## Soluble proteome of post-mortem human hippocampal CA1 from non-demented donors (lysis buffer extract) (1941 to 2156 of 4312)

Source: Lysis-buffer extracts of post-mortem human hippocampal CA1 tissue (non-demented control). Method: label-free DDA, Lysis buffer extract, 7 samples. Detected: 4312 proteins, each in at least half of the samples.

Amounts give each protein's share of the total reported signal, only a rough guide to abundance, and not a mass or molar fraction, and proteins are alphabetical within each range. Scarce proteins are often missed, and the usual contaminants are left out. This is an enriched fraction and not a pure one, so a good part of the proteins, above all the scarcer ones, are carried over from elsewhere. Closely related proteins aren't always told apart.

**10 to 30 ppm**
symbol	accession	name
A1BG	P04217	Alpha-1B-glycoprotein
ABCA8	O94911	ABC-type organic anion transporter ABCA8
ABHD14B	Q96IU4	Putative protein-lysine deacylase ABHD14B
ABI3BP	Q7Z7G0	Target of Nesh-SH3
ABL2	P42684	Tyrosine-protein kinase ABL2
ACADM	P11310	Medium-chain specific acyl-CoA dehydrogenase, mitochondrial
ACTR1B	P42025	Beta-centractin
ADH1B	P00325	All-trans-retinol dehydrogenase [NAD(+)] ADH1B
AGRN	O00468	Agrin
AHSG	P02765	Alpha-2-HS-glycoprotein
ALDH3A1	P30838	Aldehyde dehydrogenase, dimeric NADP-preferring
ANP32B	Q92688	Acidic leucine-rich nuclear phosphoprotein 32 family member B
APIP	Q96GX9	Methylthioribulose-1-phosphate dehydratase
APOD	P05090	Apolipoprotein D
ARFGAP1	Q8N6T3	ADP-ribosylation factor GTPase-activating protein 1
ARHGAP32	A7KAX9	Rho GTPase-activating protein 32
ARRB1	P49407	Beta-arrestin-1
ASPA	P45381	Aspartoacylase
B2M	P61769	Beta-2-microglobulin
BABAM1	Q9NWV8	BRISC and BRCA1-A complex member 1
BCLAF1	Q9NYF8	Bcl-2-associated transcription factor 1
BLVRA	P53004	Biliverdin reductase A
BPNT2	Q9NX62	Golgi-resident adenosine 3',5'-bisphosphate 3'-phosphatase
BRAF	P15056	Serine/threonine-protein kinase B-raf
C2CD2L	O14523	Phospholipid transfer protein C2CD2L
CAMK1D	Q8IU85	Calcium/calmodulin-dependent protein kinase type 1D
CAMKK2	Q96RR4	Calcium/calmodulin-dependent protein kinase kinase 2
CC2D1A	Q6P1N0	Coiled-coil and C2 domain-containing protein 1A
CD9	P21926	CD9 antigen
CDC42BPB	Q9Y5S2	Serine/threonine-protein kinase MRCK beta
CDH10	Q9Y6N8	Cadherin-10
CHMP2A	O43633	Charged multivesicular body protein 2a
CHORDC1	Q9UHD1	Cysteine and histidine-rich domain-containing protein 1
CLCC1	Q96S66	Chloride channel CLIC-like protein 1
CLDN11	O75508	Claudin-11
CLIC1	O00299	Chloride intracellular channel protein 1
CNTNAP4	Q9C0A0	Contactin-associated protein-like 4
COBLL1	Q53SF7	Cordon-bleu protein-like 1
COL18A1	P39060	Collagen alpha-1(XVIII) chain
COL2A1	P02458	Collagen alpha-1(II) chain
COQ7	Q99807	NADPH-dependent 3-demethoxyubiquinone 3-hydroxylase, mitochondrial
CPQ	Q9Y646	Carboxypeptidase Q
CPSF7	Q8N684	Cleavage and polyadenylation specificity factor subunit 7
CREB1	P16220	Cyclic AMP-responsive element-binding protein 1
CSNK1D	P48730	Casein kinase I isoform delta
CSNK2B	P67870	Casein kinase II subunit beta
CTBP2	P56545	C-terminal-binding protein 2
CYBC1	Q9BQA9	Cytochrome b-245 chaperone 1
CYRIB	Q9NUQ9	CYFIP-related Rac1 interactor B
DBT	P11182	Lipoamide acyltransferase component of branched-chain alpha-keto acid dehydrogenase complex, mitochondrial
DCAF8	Q5TAQ9	DDB1- and CUL4-associated factor 8
DCAKD	Q8WVC6	Dephospho-CoA kinase domain-containing protein
DDI2	Q5TDH0	Protein DDI1 homolog 2
DDX17	Q92841	Probable ATP-dependent RNA helicase DDX17
DDX19B	Q9UMR2	ATP-dependent RNA helicase DDX19B
DKC1	O60832	H/ACA ribonucleoprotein complex subunit DKC1
DNAJA4	Q8WW22	DnaJ homolog subfamily A member 4
EFHD1	Q9BUP0	EF-hand domain-containing protein D1
EHD1	Q9H4M9	EH domain-containing protein 1
EIF1AX	P47813	Eukaryotic translation initiation factor 1A, X-chromosomal
EIF2S2	P20042	Eukaryotic translation initiation factor 2 subunit 2
EIF3A	Q14152	Eukaryotic translation initiation factor 3 subunit A
EIF3I	Q13347	Eukaryotic translation initiation factor 3 subunit I
EIF4G3	O43432	Eukaryotic translation initiation factor 4 gamma 3
FAM120A	Q9NZB2	Constitutive coactivator of PPAR-gamma-like protein 1
FAM120B	Q96EK7	Constitutive coactivator of peroxisome proliferator-activated receptor gamma
FARSB	Q9NSD9	Phenylalanine--tRNA ligase beta subunit
FSD1L	Q9BXM9	FSD1-like protein
FSTL1	Q12841	Follistatin-related protein 1
GABARAPL1	Q9H0R8	Gamma-aminobutyric acid receptor-associated protein-like 1
GABRA5	P31644	Gamma-aminobutyric acid receptor subunit alpha-5
GALK1	P51570	Galactokinase
GCHFR	P30047	GTP cyclohydrolase 1 feedback regulatory protein
GGA1	Q9UJY5	ADP-ribosylation factor-binding protein GGA1
GLTP	Q9NZD2	Glycolipid transfer protein
GMPPB	Q9Y5P6	Mannose-1-phosphate guanylyltransferase catalytic subunit beta
GNG12	Q9UBI6	Guanine nucleotide-binding protein G(I)/G(S)/G(O) subunit gamma-12
GNG5	P63218	Guanine nucleotide-binding protein G(I)/G(S)/G(O) subunit gamma-5
GOLGA3	Q08378	Golgin subfamily A member 3
GOLGA8N	F8WBI6	Golgin subfamily A member 8N
GPRC5B	Q9NZH0	G-protein coupled receptor family C group 5 member B
GRM5	P41594	Metabotropic glutamate receptor 5
HEXA	P06865	Beta-hexosaminidase subunit alpha
HLA-DRB1	P01911	HLA class II histocompatibility antigen, DRB1 beta chain
HMGN5	P82970	High mobility group nucleosome-binding domain-containing protein 5
HNRNPF	P52597	Heterogeneous nuclear ribonucleoprotein F
HOMER2	Q9NSB8	Homer protein homolog 2
HSP90AA5P	Q58FG0	Putative heat shock protein HSP 90-alpha A5
HSPA12A	O43301	Heat shock 70 kDa protein 12A
HSPB6	O14558	Heat shock protein beta-6
IGHG2	P01859	Immunoglobulin heavy constant gamma 2
IGSF21	Q96ID5	Immunoglobulin superfamily member 21
IGSF9B	Q9UPX0	Protein turtle homolog B
ILF2	Q12905	Interleukin enhancer-binding factor 2
INPP5K	Q9BT40	Inositol polyphosphate 5-phosphatase K
IQGAP1	P46940	Ras GTPase-activating-like protein IQGAP1
IQSEC2	Q5JU85	IQ motif and SEC7 domain-containing protein 2
IRS2	Q9Y4H2	Insulin receptor substrate 2
IST1	P53990	IST1 homolog
ITGA6	P23229	Integrin alpha-6
ITIH2	P19823	Inter-alpha-trypsin inhibitor heavy chain H2
KCNQ2	O43526	Potassium voltage-gated channel subfamily KQT member 2
KRT18	P05783	Keratin, type I cytoskeletal 18
LAMB2	P55268	Laminin subunit beta-2
LAMP1	P11279	Lysosome-associated membrane glycoprotein 1
LMCD1	Q9NZU5	LIM and cysteine-rich domains protein 1
LONP1	P36776	Lon protease homolog, mitochondrial
LPP	Q93052	Lipoma-preferred partner
LRRC8A	Q8IWT6	Volume-regulated anion channel subunit LRRC8A
LSM3	P62310	U6 snRNA-associated Sm-like protein LSm3
LYPLAL1	Q5VWZ2	Lysophospholipase-like protein 1
LYRM7	Q5U5X0	Complex III assembly factor LYRM7
LYSMD2	Q8IV50	LysM and putative peptidoglycan-binding domain-containing protein 2
MACROH2A1	O75367	Core histone macro-H2A.1
MADD	Q8WXG6	MAP kinase-activating death domain protein
MAP1LC3A	Q9H492	Microtubule-associated protein 1 light chain 3 alpha
MCAM	P43121	Cell surface glycoprotein MUC18
MCEE	Q96PE7	Methylmalonyl-CoA epimerase, mitochondrial
MTARC2	Q969Z3	Mitochondrial amidoxime reducing component 2
MYEF2	Q9P2K5	Myelin expression factor 2
MYOF	Q9NZM1	Myoferlin
NARS2	Q96I59	Asparaginyl-tRNA synthetase
NBEA	Q8NFP9	Neurobeachin
NDUFA11	Q86Y39	NADH dehydrogenase [ubiquinone] 1 alpha subcomplex subunit 11
NDUFA5	Q16718	NADH dehydrogenase [ubiquinone] 1 alpha subcomplex subunit 5
NDUFA6	P56556	NADH dehydrogenase [ubiquinone] 1 alpha subcomplex subunit 6
NICOL1	Q5BLP8	NELL2-interacting cell ontogeny regulator 1
NOLC1	Q14978	Nucleolar and coiled-body phosphoprotein 1
NUDCD3	Q8IVD9	NudC domain-containing protein 3
OGA	O60502	Protein O-GlcNAcase
OLFM1	Q99784	Noelin
OPA3	Q9H6K4	Optic atrophy 3 protein
OTUB1	Q96FW1	Ubiquitin thioesterase OTUB1
PACSIN2	Q9UNF0	Protein kinase C and casein kinase substrate in neurons protein 2
PAIP1	Q9H074	Polyadenylate-binding protein-interacting protein 1
PAM	P19021	Peptidyl-glycine alpha-amidating monooxygenase
PCNA	P12004	Proliferating cell nuclear antigen
PDK3	Q15120	[Pyruvate dehydrogenase (acetyl-transferring)] kinase isozyme 3, mitochondrial
PGM5	Q15124	Phosphoglucomutase-like protein 5
PIN1	Q13526	Peptidyl-prolyl cis-trans isomerase NIMA-interacting 1
PLD5	Q8N7P1	Inactive phospholipase D5
PLEKHO2	Q8TD55	Pleckstrin homology domain-containing family O member 2
PLP2	Q04941	Proteolipid protein 2
PMPCA	Q10713	Mitochondrial-processing peptidase subunit alpha
PMPCB	O75439	Mitochondrial-processing peptidase subunit beta
PODXL	O00592	Podocalyxin
PODXL2	Q9NZ53	Podocalyxin-like protein 2
PPM1B	O75688	Protein phosphatase 1B
PRDX4	Q13162	Peroxiredoxin-4
PREPL	Q4J6C6	Prolyl endopeptidase-like
PTGES3	Q15185	Prostaglandin E synthase 3
PTGFRN	Q9P2B2	Prostaglandin F2 receptor negative regulator
RAB18	Q9NP72	Ras-related protein Rab-18
RAB4A	P20338	Ras-related protein Rab-4A
RAB5B	P61020	Ras-related protein Rab-5B
RAB6B	Q9NRW1	Ras-related protein Rab-6B
RBKS	Q9H477	Ribokinase
RCSD1	Q6JBY9	CapZ-interacting protein
RDH5	Q92781	Retinol dehydrogenase 5
RGS9	O75916	Regulator of G-protein signaling 9
RILPL1	Q5EBL4	RILP-like protein 1
RIMBP2	O15034	RIMS-binding protein 2
RNASET2	O00584	Ribonuclease T2
ROCK2	O75116	Rho-associated protein kinase 2
RPL19	P84098	Large ribosomal subunit protein eL19
RPL34	P49207	Large ribosomal subunit protein eL34
RPL6	Q02878	Large ribosomal subunit protein eL6
RPS10	P46783	Small ribosomal subunit protein eS10
RPS18	P62269	Small ribosomal subunit protein uS13
RPS3A	P61247	Small ribosomal subunit protein eS1
RPSA	P08865	Small ribosomal subunit protein uS2
RTBDN	Q9BSG5	Retbindin
RTCA	O00442	RNA 3'-terminal phosphate cyclase
SEC31A	O94979	Protein transport protein Sec31A
SF3A2	Q15428	Splicing factor 3A subunit 2
SHC3	Q92529	SHC-transforming protein 3
SHISA6	Q6ZSJ9	Protein shisa-6
SIPA1L1	O43166	Signal-induced proliferation-associated 1-like protein 1
SLC27A4	Q6P1M0	Long-chain fatty acid transport protein 4
SLC32A1	Q9H598	Vesicular inhibitory amino acid transporter
SLC39A12	Q504Y0	Zinc transporter ZIP12
SLC7A5	Q01650	Large neutral amino acids transporter small subunit 1
SMAP1	Q8IYB5	Stromal membrane-associated protein 1
SMC1A	Q14683	Structural maintenance of chromosomes protein 1A
SMCHD1	A6NHR9	Structural maintenance of chromosomes flexible hinge domain-containing protein 1
SNRPB	P14678	Small nuclear ribonucleoprotein-associated proteins B and B'
SNRPD3	P62318	Small nuclear ribonucleoprotein Sm D3
SNX1	Q13596	Sorting nexin-1
SNX2	O60749	Sorting nexin-2
SNX5	Q9Y5X3	Sorting nexin-5
SORT1	Q99523	Sortilin
SPHKAP	Q2M3C7	A-kinase anchor protein SPHKAP
SRP14	P37108	Signal recognition particle 14 kDa protein
SRRT	Q9BXP5	Serrate RNA effector molecule homolog
SRSF3	P84103	Serine/arginine-rich splicing factor 3
STK39	Q9UEW8	STE20/SPS1-related proline-alanine-rich protein kinase
STX6	O43752	Syntaxin-6
STXBP3	O00186	Syntaxin-binding protein 3
SUCLA2	Q9P2R7	Succinate--CoA ligase [ADP-forming] subunit beta, mitochondrial
SYNGR1	O43759	Synaptogyrin-1
SYNRG	Q9UMZ2	Synergin gamma
TERF2IP	Q9NYB0	Telomeric repeat-binding factor 2-interacting protein 1
TIMM8A	O60220	Mitochondrial import inner membrane translocase subunit Tim8 A
TMCC2	O75069	Transmembrane and coiled-coil domains protein 2
TRIM2	Q9C040	Tripartite motif-containing protein 2
TSR2	Q969E8	Pre-rRNA-processing protein TSR2 homolog
TTBK1	Q5TCY1	Tau-tubulin kinase 1
UBE2V2	Q15819	Ubiquitin-conjugating enzyme E2 variant 2
UFD1	Q92890	Ubiquitin recognition factor in ER-associated degradation protein 1
UNC119	Q13432	Protein unc-119 homolog A
USP5	P45974	Ubiquitin carboxyl-terminal hydrolase 5
VDAC3	Q9Y277	Non-selective voltage-gated ion channel VDAC3
VTN	P04004	Vitronectin
WBP1L	Q9NX94	WW domain binding protein 1-like
WDR45B	Q5MNZ6	WD repeat domain phosphoinositide-interacting protein 3
ZNF385A	Q96PM9	Zinc finger protein 385A